## Sus scrofa TTC17 – Tetratricopeptide repeat domain 17

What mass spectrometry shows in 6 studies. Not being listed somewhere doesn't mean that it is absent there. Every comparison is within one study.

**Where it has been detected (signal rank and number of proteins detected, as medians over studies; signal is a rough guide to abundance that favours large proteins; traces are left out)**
  anterior pituitary cells; #1900 of 6400 (1 study)
  oocytes; #1200 of 1700 (1 study)
  granulosa cells; #2500 of 3700 (2 studies, 2100 to 2800)
  pituitary gland; #3300 of 6400 (1 study)
  pancreatic ductal organoids; #5600 of 8300 (1 study)